# ATP5F1C ATP synthase subunit gamma in Felis catus

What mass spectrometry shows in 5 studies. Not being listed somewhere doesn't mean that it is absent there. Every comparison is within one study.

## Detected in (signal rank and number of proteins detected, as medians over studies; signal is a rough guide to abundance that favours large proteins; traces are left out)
- brain	rank 51 of 1300 (1 study)
- heart	rank 48 of 530 (1 study)
- oocytes	rank 200 of 3200 (1 study)
- renal cortex	rank 280 of 2600 (1 study)
- renal medulla	rank 280 of 2400 (1 study)
- skeletal muscle	rank 560 of 2100 (1 study)